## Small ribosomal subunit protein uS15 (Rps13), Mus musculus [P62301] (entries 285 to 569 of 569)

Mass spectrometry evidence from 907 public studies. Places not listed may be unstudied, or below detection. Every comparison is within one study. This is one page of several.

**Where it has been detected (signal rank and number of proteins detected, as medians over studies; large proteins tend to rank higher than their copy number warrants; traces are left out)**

* tibialis anterior muscle; rank 480 of 2000 (3 studies, 210 to 540)
* hematopoietic stem cells; rank 420 of 1500 (3 studies, 180 to 760)
* dentate gyrus; rank 670 of 3800 (2 studies, 660 to 680)
* MII oocytes; rank 790 of 5200 (3 studies, 740 to 1000)
* astrocytes; rank 910 of 6800 (2 studies, 770 to 1100)
* forebrain; rank 760 of 4700 (2 studies, 440 to 1100)
* 8-cell embryo; rank 480 of 1900 (4 studies, 310 to 710)
* oocytes; rank 500 of 2000 (7 studies, 58 to 740)
* superior mesenteric artery; rank 550 of 2400 (1 study)
* cortical astrocytes; rank 700 of 3900 (2 studies, 480 to 930)
* lens fiber cells; rank 550 of 2300 (1 study)
* full-grown oocytes; rank 650 of 3200 (2 studies, 380 to 920)
* cerebral cortex; rank 780 of 4500 (15 studies, middle half 530 to 1100)
* late 1-cell embryo; rank 850 of 5200 (2 studies, 810 to 880)
* NCU10K cells; rank 700 of 3600 (1 study)
* cortical neurons (Mus musculus with West Nile virus); rank 820 of 4800 (1 study)
* cone photoreceptors; rank 400 of 1100 (1 study)
* peripheral nerve; rank 650 of 2900 (1 study)
* lung fibroblasts; rank 1000 of 7100 (1 study)
* Renca cells; rank 370 of 920 (1 study)
* brain; rank 860 of 5100 (43 studies, middle half 610 to 1200)
* intestinal smooth muscle; rank 380 of 960 (1 study)
* motor cortex; rank 560 of 2100 (1 study)
* striatum; rank 850 of 4700 (11 studies, middle half 530 to 1300)
* skeletal muscle fibers; rank 510 of 1700 (2 studies, 410 to 600)
* medial prefrontal cortex; rank 610 of 2400 (1 study)
* diaphragm; rank 980 of 6100 (1 study)
* hypothalamus; rank 800 of 3900 (9 studies, middle half 580 to 1000)
* hippocampus; rank 810 of 4100 (41 studies, middle half 640 to 1200)
* quadriceps muscle; rank 710 of 3100 (3 studies, 550 to 1200)
* tendon; rank 730 of 3000 (2 studies, 720 to 730)
* thalamus; rank 1300 of 8800 (1 study)
* heart left ventricle; rank 690 of 2500 (8 studies, middle half 500 to 790)
* peritoneal mast cells; rank 940 of 4700 (1 study)
* frontal cortex; rank 900 of 4200 (3 studies, 360 to 980)
* heart infarct border zone; rank 750 of 2900 (1 study)
* flexor digitorum brevis muscle; rank 580 of 1700 (1 study)
* visceral adipose tissue; rank 1100 of 6300 (2 studies, 390 to 1900)
* colonic mucus; rank 560 of 1500 (1 study)
* MC3T3 cells; rank 320 of 480 (1 study)
* synovial fluid; rank 640 of 2000 (1 study)
* type II pneumocytes; rank 590 of 1600 (1 study)
* spinal cord; rank 840 of 3300 (5 studies, 330 to 1100)
* liver endothelial cells; rank 990 of 4100 (1 study)
* late 2-cell embryo; rank 1100 of 5200 (2 studies, 1100 to 1200)
* cerebral microvessels; rank 780 of 2300 (1 study)
* monocytic MDSCs; rank 710 of 1900 (1 study)
* spleen T cells; rank 960 of 3300 (1 study)
* sperm; rank 1100 of 4200 (3 studies, 950 to 1100)
* blood plasma; rank 700 of 1700 (2 studies, 600 to 810)
* 1-cell embryo; rank 760 of 2000 (2 studies, 350 to 1200)
* cortex; rank 890 of 2500 (3 studies, 600 to 1100)
* ventral tegmental area; rank 1000 of 3200 (1 study)
* hepatocellular carcinoma tumor; rank 600 of 1100 (1 study)
* pre-B cells; rank 990 of 3000 (2 studies, 400 to 1600)
* MH22a cells; rank 1500 of 6300 (1 study)
* 4-cell embryo; rank 840 of 2000 (3 studies, 380 to 1100)
* intestinal villus; rank 620 of 1000 (1 study)
* 2-cell embryo; rank 830 of 1800 (2 studies, 490 to 1200)
* podocytes; rank 1500 of 5500 (2 studies, 450 to 2500)
* lacrimal gland; rank 750 of 1500 (1 study)
* cardiomyocytes; rank 850 of 1800 (3 studies, 440 to 910)
* cortical thymic epithelial cells; rank 1100 of 2900 (1 study)
* ML-1 cells; rank 1700 of 7000 (1 study)
* olfactory bulb; rank 1300 of 3600 (3 studies, 390 to 1800)
* rectus femoris muscle; rank 1200 of 2700 (1 study)
* cortico-hippocampal neurons; rank 1400 of 3800 (1 study)
* nucleus accumbens; rank 1100 of 1900 (3 studies, 970 to 1100)
* renal proximal tubule cells; rank 1100 of 2000 (1 study)
* TtT/GF cells; rank 1200 of 2000 (1 study)
* cerebrospinal fluid; rank 1300 of 2000 (2 studies, 1200 to 1300)

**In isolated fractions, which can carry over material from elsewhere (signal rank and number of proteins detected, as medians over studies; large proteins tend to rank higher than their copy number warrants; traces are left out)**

* neocortex, 80S ribosomes; rank 14 of 2200 (1 study)
* neocortex, polysomes; rank 20 of 2000 (1 study)
* Engelbreth-Holm-Swarm sarcoma, extracellular matrix; rank 23 of 1600 (1 study)
* cortical neurons, membranes; rank 27 of 1900 (1 study)
* hepatic stellate cells, cytosol; rank 40 of 3100 (1 study)
* pluripotent stem cells, chromatin; rank 55 of 5600 (1 study)
* mesothelial cells, cytosol; rank 55 of 4200 (1 study)
* small intestinal epithelial cells, cytosol; rank 61 of 4900 (1 study)
* stem cells, chromatin; rank 61 of 4300 (1 study)
* C2C12 cells, cytoplasm; rank 90 of 6900 (1 study)
* embryonic stem cells, ribosome-associated proteins; rank 32 of 730 (1 study)
* Neuro-2a cells, soluble fraction; rank 46 of 1300 (1 study)
* bone marrow, cytoplasm; rank 120 of 7300 (1 study)
* embryonic stem cells, acid-extracted histones; rank 47 of 1200 (1 study)
* embryonic stem cells, ribosome pellet; rank 39 of 730 (1 study)
* C2C12 cells, nucleus; rank 120 of 5800 (1 study)
* frontal cortex, synaptosomes; rank 89 of 3000 (1 study)
* embryonic tissues, ribosomes; rank 39 of 570 (1 study)
* testis, 80S ribosomes; rank 62 of 1400 (1 study)
* hepatic stellate cells, membranes; rank 110 of 3900 (1 study)
* small intestinal epithelial cells, membranes; rank 140 of 6400 (1 study)
* mesothelial cells, membranes; rank 140 of 6000 (1 study)
* J774 macrophages, light membranes; rank 100 of 3100 (1 study)
* embryonic stem cells, nucleus; rank 130 of 5400 (2 studies, 120 to 140)
* cancer-associated fibroblasts, culture medium; rank 120 of 3400 (1 study)
* B16-F10 cells, protein aggregates; rank 77 of 1400 (1 study)
* GT1-7 cells, light organelle pellet; rank 130 of 3500 (1 study)
* kidney, ribosomes; rank 39 of 310 (1 study)
* embryonic stem cells, mitotic chromosomes; rank 120 of 3100 (1 study)
* brown adipocytes, mitochondria; rank 130 of 3200 (1 study)
* liver, nuclear extract; rank 200 of 6500 (1 study)
* MIN6 cells, extracellular vesicles; rank 79 of 1100 (1 study)
* embryonic stem cells, cytosol; rank 150 of 3300 (1 study)
* brain microvessels, microvascular fragments; rank 270 of 9100 (1 study)
* liver, ribosomes; rank 48 of 280 (1 study)
* leptotene/zygotene spermatocytes, chromatin; rank 120 of 1700 (1 study)
* Matrigel, extracellular matrix; rank 67 of 460 (1 study)
* brain, extracellular vesicles; rank 150 of 2300 (2 studies, 120 to 190)
* bone marrow, membranes; rank 300 of 8500 (1 study)
* forebrain, ribosome-enriched fraction; rank 66 of 400 (1 study)
* cerebral cortex, cytosol; rank 310 of 8200 (1 study)
* hippocampus, cytosol; rank 300 of 7800 (1 study)
* Neuro-2a cells, insoluble fraction; rank 99 of 800 (1 study)
* tail tendon, soluble fraction; rank 180 of 2600 (1 study)
* GT1-7 cells, mitochondria; rank 210 of 3400 (1 study)
* splenic dendritic cells, intracellular compartment; rank 140 of 1500 (1 study)
* adipocytes, extracellular vesicles; rank 160 of 1800 (1 study)
* inferior colliculus, synaptosome-enriched P2 fraction; rank 260 of 4700 (1 study)
* cortical neuron soma, soma; rank 300 of 5800 (1 study)
* brain, ribosomes; rank 77 of 340 (1 study)
* retina, membranes; rank 270 of 4200 (1 study)
* liver, post-nuclear supernatant; rank 270 of 3800 (1 study)
* embryonic fibroblasts, chromatin gradient fraction 2; rank 200 of 1900 (1 study)
* E0771 LM2 cells, plasma membrane; rank 270 of 3300 (1 study)
* liver, membranes; rank 280 of 3500 (1 study)
* pancreas, extracellular matrix-enriched fraction; rank 160 of 1200 (1 study)
* kidney, nuclear extract; rank 420 of 7200 (1 study)
* liver, cytoplasm; rank 420 of 6600 (1 study)
* macrophages, ribosomes; rank 200 of 1400 (1 study)
* tail tendon, high salt/SDS extract; rank 180 of 1100 (1 study)
* RAW264.7 cells, exosomes; rank 150 of 790 (1 study)
* brain, pericentric heterochromatin; rank 290 of 2800 (1 study)
* dermal microvascular endothelial cells, extracellular vesicles; rank 320 of 3300 (1 study)
* heart left ventricle, soluble fraction; rank 370 of 3800 (1 study)
* lung, nuclear extract; rank 520 of 7400 (1 study)
* iKras PDAC cells, OOPS organic phase; rank 310 of 2600 (1 study)
* bone marrow-derived dendritic cells, phagosomes; rank 290 of 2300 (1 study)
* skeletal muscle, insoluble fraction; rank 260 of 1800 (1 study)
* retina photoreceptor segments, photoreceptor segments; rank 350 of 3000 (1 study)
* embryonic fibroblasts, membranes; rank 390 of 3700 (1 study)
* pachytene/diplotene/diakinesis spermatocytes, chromatin; rank 290 of 2000 (1 study)
* brain, nucleus; rank 360 of 3100 (1 study)
* placenta, extracellular vesicles; rank 230 of 1200 (1 study)
* embryonic stem cells, chromatin; rank 400 of 3400 (6 studies, 130 to 730)
* intestinal organoids, mitochondria; rank 360 of 2700 (1 study)
* liver, pericentric heterochromatin; rank 320 of 2100 (1 study)
* MC3T3-E1 cells, matrix vesicles; rank 290 of 1600 (1 study)
* liver, nucleus; rank 370 of 2800 (1 study)
* RAW264.7 cells, culture medium; rank 190 of 680 (1 study)
* iKras PDAC cells, RNA-bound proteins (OOPS interface); rank 340 of 2200 (1 study)
* T-cell blasts, T-cell immunological synaptosomes; rank 420 of 3300 (1 study)
* heart, decellularized extracellular matrix; rank 380 of 2600 (1 study)
* spinal cord, insoluble fraction; rank 460 of 3800 (1 study)
* C2C12 myotubes, culture medium; rank 260 of 1200 (1 study)
* brown adipose tissue, mitochondria; rank 530 of 4300 (1 study)
* bone marrow-derived macrophages, culture medium; rank 280 of 1200 (1 study)
* pancreas, soluble fraction; rank 530 of 4000 (1 study)
* skeletal muscle, soluble fraction; rank 470 of 3100 (1 study)
* gastrocnemius muscle, soluble fraction; rank 560 of 4300 (1 study)
* bone marrow neutrophils, neutrophil extracellular traps; rank 590 of 4600 (1 study)
* cerebral cortex, synaptosomes; rank 790 of 8100 (1 study)
* splenic dendritic cells, plasma membrane; rank 320 of 1400 (1 study)
* gonadal white adipocytes, culture medium; rank 750 of 6900 (1 study)
* embryonic fibroblasts, cytoplasm; rank 410 of 2000 (1 study)
* cytotoxic T cells, culture medium; rank 300 of 1000 (1 study)
* B16-F10 cells, extracellular vesicles; rank 350 of 1400 (2 studies, 250 to 460)
* embryonic stem cells, nuclear extract; rank 540 of 3200 (2 studies, 530 to 540)
* 8661 pancreatic cancer cells, culture medium; rank 480 of 2600 (1 study)
* hippocampus, synaptosomes; rank 680 of 5000 (3 studies, 300 to 1200)
* epiblast stem cells, chromatin; rank 610 of 4000 (1 study)
* cytotoxic T cells, extracellular vesicles; rank 390 of 1500 (1 study)
* lung, soluble fraction; rank 450 of 1900 (1 study)
* heart, membranes; rank 680 of 3800 (2 studies, 540 to 820)
* bone marrow neutrophils, neutrophil extracellular traps (Mus musculus with SFTS virus); rank 720 of 4200 (1 study)
* primary hepatocytes, culture medium; rank 590 of 2900 (1 study)
* hippocampus, soluble fraction; rank 430 of 1500 (1 study)
* heart, mitochondria; rank 620 of 3000 (1 study)
* 9091 pancreatic cancer cells, culture medium; rank 590 of 2700 (1 study)
* retina outer nuclear layer, outer nuclear layer; rank 640 of 3200 (1 study)
* T-cell blasts, exosomes; rank 670 of 3100 (1 study)
* MC38 cells, culture medium; rank 500 of 1800 (1 study)
* brain endothelial cells, extracellular vesicles; rank 850 of 4900 (1 study)
* brain endothelial cells, culture medium; rank 550 of 2000 (1 study)
* striatum, synaptosomes; rank 1200 of 7800 (1 study)
* dental epithelium, nucleus; rank 580 of 2000 (1 study)
* spleen, integral membranes; rank 620 of 2200 (1 study)
* liver, extracellular matrix; rank 700 of 2800 (1 study)
* brain and spinal cord, myelin; rank 880 of 4400 (1 study)
* RAW264.7 cells, phagosomes; rank 740 of 2800 (1 study)
* early differentiated embryonic stem cells, chromatin; rank 920 of 4200 (1 study)
* cortical cultures, culture medium; rank 710 of 2500 (1 study)
* striatum, synaptic membranes; rank 810 of 3000 (1 study)
* astrocytes, culture medium; rank 930 of 3400 (1 study)
* MH-S cells, extracellular vesicles; rank 1100 of 4300 (1 study)
* primary myoblasts, cytoplasm; rank 1000 of 3800 (1 study)

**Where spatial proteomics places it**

* ribosome; kidney, liver, tibialis anterior muscle

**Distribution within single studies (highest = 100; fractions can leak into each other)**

* blastocyst 100, morula 44, germinal vesicle oocytes 21, metaphase II oocytes 18, down to 2-cell embryo 8
* left ventricle 100, right ventricle 65, left atrium 50, right atrium 46
* liver 100, kidney 45, brain 30
* spleen 100, thymus 96, lung 50, kidney 22
* blastocyst 100, morula 58, 8-cell embryo 32, MII oocytes 23, down to late 2-cell embryo 14
* cultured microglia 100, BV-2 cells 87, microglia 50
* liver 100, kidney 52, brain 31
* bone marrow 100, spleen 85, liver 73, stomach 56, down to small intestine 12
* dorsal root ganglion 100, paw skin 82, dorsal spinal cord 35, sciatic nerve 20
* fractions of neural stem cells: cytosol 100, whole 59, nucleus 37
* fractions of 4T1 cells: 2800 g pellet 100, small extracellular vesicles 48, large extracellular vesicles 40, blebbisomes 10, down to motile vesicles 1

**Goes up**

* mouse oocytes and preimplantation embryos | 8-cell embryo vs 4-cell embryo | 2.1× (n=3)
* aorta arch of adult male Ldlr-/- mice | high-fat diet vs normal chow diet | 1.9× (n=5)
* aorta of Ldlr-deficient mice | high-fat diet vs regular chow diet, 6 months | 1.6× (n=4)
* primary B cells from mouse lymph nodes | activated vs naive | 2.6× (n=3)
* CD19+ B cells sorted from lymph nodes of adult C57BL/6 mice | LPS and IL-4 (24 h) vs naive | 2.2× (n=3)
* B cells purified from lymph nodes of adult C57BL/6 mice | anti-IgM (40 h) vs naive | 2.4× (n=3)
* B cells purified from lymph nodes of adult C57BL/6 mice | anti-IgM + anti-CD40 (40 h) vs naive | 2.5× (n=3)
* B cells purified from lymph nodes of adult C57BL/6 mice | anti-IgM + anti-CD40 + IL-4 (40 h) vs naive | 2.1× (n=3)
* B cells purified from lymph nodes of adult C57BL/6 mice | anti-IgM + IL-4 (40 h) vs naive | 1.6× (n=3)
* single pre-implantation mouse embryos | mTOR inhibitor (2 days) vs normal E4.5 | 1.8× (n=5)
* CD8+ T cells from wild-type mice | CD3/CD28 stimulation for 48 h vs not stimulated, Foxk1 knockout | 1.9× (n=4)
* cochleae of male BALB/c mice vs cochleae of adult male BALB/c mice | neonatal vs normal-hearing adult | 5.8× (n=3)
* corpus callosum of mice | lysolecithin lesion at 7 dpi vs no injection | 2.9× (n=4)
* ribosome-associated proteins enriched by RAPIDASH from mouse E14 embryonic stem cells vs ribosome-containing sucrose cushion pellet from mouse E14 embryonic stem cells | RAPIDASH eluate vs sucrose cushion pellet | 1.4× (n=3)
* medium conditioned for 24 h by gonadal white adipose tissue adipocytes from high-fat-diet-fed mice | medium from Atg7 knockout adipocytes vs medium from wild type adipocytes, both on high-fat diet | 1.9× (n=4)
* ultrapure mitochondria isolated from hearts of 17-week-old mice | Ssbp1 knockout vs control | 1.3× (n=5)
* immortalized mouse macrophages with CRISPR MARCKS knockout | LPS (6 h) vs untreated, in MARCKS knockout cells | 1.7× (n=3)
* immortalized mouse macrophages with CRISPR MARCKS knockout | LPS (24 h) vs untreated, in MARCKS knockout cells | 1.6× (n=3)
* intestinal epithelial cells isolated from the colon of mice | wild-type Citrobacter rodentium infection vs uninfected | 1.3× (n=2)
* liver of BALB/c nude mice | SEKI melanoma xenograft cachexia vs tumour-free controls, females | 1.3× (n=2)
* extracellular vesicles from mouse macrophage cultures | Ba-EVs (periodontitis model) vs control EVs | 1.5× (n=3)
* cultured primary mouse mast cells | IgE and IL-33 vs untreated | 1.6× (n=4)
* cultured primary mouse mast cells | IgE, IL-4 and IL-33 vs untreated | 1.6× (n=4)
* CD11b-positive microglia isolated from cerebrum of mice | APP NL-G-F knock-in vs wild type, 12 months old | 1.5× (n=3)
* oocyte-like cells (mini-oocytes) induced in culture from mouse embryonic stem cells vs fully grown oocytes collected from ovaries of mice | 4F mini-oocytes (day 21) vs in vivo fully grown oocytes | 2.7× (n=3)
* oocyte-like cells (mini-oocytes) induced in culture from mouse embryonic stem cells vs fully grown oocytes collected from ovaries of mice | 8F mini-oocytes (day 21) vs in vivo fully grown oocytes | 2.3× (n=3)
* mouse oocytes and pre-implantation embryos, zona pellucida removed | morula vs 8-cell embryo | 2.6× (n=2)
* mouse oocytes and preimplantation embryos | morula vs 8-cell embryo | 1.7× (n=3)
* naive CD4+ T cells purified from spleens of mice | 24 h activation with anti-CD3/CD28 vs resting, young mice | 2.1× (n=3)
* flow-sorted splenic CD4+ T cells from Plasmodium chabaudi-infected mice at day 6 of infection | activated (CD11a-positive) vs control (CD11a-negative) CD4+ T cells, in P2rx7 knockout mice | 1.9× (n=3)

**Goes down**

* conditioned medium (secretome) of cultured wild-type mouse bone marrow-derived macrophages | M1 polarisation vs M0, wild-type macrophages | 2.3× (n=4)
* bone marrow-derived macrophages from C57BL/6 mice differentiated in culture with M-CSF | PGN4.9 nanoadjuvant vs no nanoadjuvant, in IL-4-polarised macrophages | 2× (n=3)
* brain of C57BL/6J mice | 4 weeks vs 1 week of age | 1.7× (n=9)
* brown adipose tissue of mice | 12 weeks high-fat diet vs chow diet, in wild type | 1.3× (n=4)
* cortical membrane fraction of female B6C3F1/J mice, reconstituted in peptidiscs | APP transgenic vs wild type, both vehicle-treated | 2.1× (n=3)
* cultured mouse cells with mutant ZNG1 vs cultured mouse cells with wild-type ZNG1 | ZNG1 mutant vs wild type, both with Beng50 | 1.6× (n=4)
* mouse embryonic fibroblasts and early iPSC colonies during reprogramming with Yamanaka factors | CYLD-deficient vs wild-type, day 3 of reprogramming | 1.5× (n=3)
* chromatin purified by SPACE from 46C mouse embryonic stem cells | 2i + LIF medium vs serum + LIF medium | 1.6× (n=2)
* mouse HL-1 cardiomyocyte cells | hypoxia (10% O2) 48 h vs normoxia | 1.5× (n=3)
* neutrophils differentiated from mouse Hoxb8 cells for 4 days vs mouse Hoxb8 cell-derived progenitors, before differentiation | day 4 neutrophils vs day 0 progenitors, control cells | 2.5× (n=3)
* whole lenses of postnatal day 30 C57BL/6J mice vs whole lenses of postnatal day 1 C57BL/6J mice | postnatal day 30 vs postnatal day 1, wild type | 1.7× (n=3)
* lungs of adult mice with doxycycline-inducible Nedd4-2 deletion in lung epithelial cells and littermate controls | pirfenidone vs vehicle in Nedd4-2 conditional knockout mice | 1.6× (n=8)
* quiescent primary lung fibroblasts from mice, grown to confluence in culture | 450 mOsm/l medium vs 350 mOsm/l control, both at 37 °C | 1.3× (n=2)
* matrix vesicles isolated from extracellular matrix of MC3T3-E1 mouse osteoblast cultures | day 21 vs day 7 of osteogenic differentiation | 3.3× (n=3)
* neocortex lysate of CD-1 mice | E15.5 vs E14 | 2× (n=3)
* mouse RAW264.7 macrophage cells | heat stress vs control | 1.7× (n=3)
* tibialis anterior skeletal muscle of adult mice | p300/CBP double knockout (day 5) vs wild type | 1.3× (n=3)
* triceps muscle of mice | exercise training vs sedentary | 1.7× (n=5)

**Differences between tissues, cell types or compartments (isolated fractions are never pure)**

* extracellular vesicles from mouse 4T1 breast cancer cells | MoVes vs small EVs | 34× lower (n=3)
* extracellular vesicles from mouse 4T1 breast cancer cells | MoVes vs large EVs | 36× lower (n=3)
* Mus musculus | brain capillary fraction vs whole brain lysate | 1.8× higher (n=4)
* Mus musculus | isolated brain endothelial cells vs full brain tissue | 2.3× higher (n=4)
* Mus musculus | dorsal spinal cord vs dorsal root ganglia | 2.6× lower (n=6)
* laser-capture microdissected regions of mouse small intestine | crypt region (Paneth cell-enriched) vs villi | 2.4× higher (n=3)
* Mus musculus | kidney vs brain | 1.7× higher (n=2)
* Mus musculus nuclear extract | kidney vs liver, ZT4 | 2.2× lower (n=3)
* Mus musculus nuclear extract | kidney vs liver, ZT7 | 3.2× lower (n=3)
* Mus musculus nuclear extract | kidney vs liver, ZT10 | 2.3× lower (n=3)
* heart tissue of mice | left atrium vs left ventricle | 2× lower (n=3)
* Mus musculus | liver vs kidney | 1.3× higher (n=4)
* Mus musculus | liver vs brain | 3.3× higher (n=2)
* Mus musculus | liver vs brain | 3.2× higher (n=2)
* Mus musculus | lung vs kidney | 1.9× higher (n=3)
* Mus musculus nuclear extract | lung vs liver, ZT7 | 3.8× lower (n=3)
* Mus musculus nuclear extract | lung vs liver, ZT10 | 2.9× lower (n=3)
* mouse neural stem cells | nucleus vs whole cell input | 1.6× lower (n=4)
* mouse neural stem cells | nucleus vs cytosol | 2.8× lower (n=4)
* Mus musculus | sorted mast cells vs total peritoneal exudate cells | 2.7× lower (n=6)
* Mus musculus | pDC vs cDC1 | 1.7× lower (n=4)
* Mus musculus | outer nuclear layer vs photoreceptor segments, in control mice | 2.4× lower (n=6)
* Mus musculus | epithelial cell-enriched fraction vs whole jejunum tissue | 1.8× lower (n=9)
* Mus musculus T-cell blasts | TIS vs parental cell lysate | 2.7× lower (n=3)
* Mus musculus T-cell blasts | exosomes vs parental cell lysate | 3.2× lower (n=3)
* Mus musculus T-cell blasts | TIS vs parental cell lysate | 2.2× lower (n=3)

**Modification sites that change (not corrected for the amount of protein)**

* S21 phosphorylation (P62301): mouse embryonic stem cells grown in SILAC medium | etoposide (0.5 µM, 4 h) vs untreated | 1.5× lower (n=2)
* S48 phosphorylation (P62301): mouse embryonic stem cells grown in SILAC medium | etoposide (0.5 µM, 4 h) vs untreated | 1.6× lower (n=2)
* Y38 phosphotyrosine (P62301): mouse NMuMG mammary epithelial cells stably expressing the indicated construct | Fgfr2 lacking exon 18 vs full-length Fgfr2 | quantified only in Fgfr2-FL (n=3)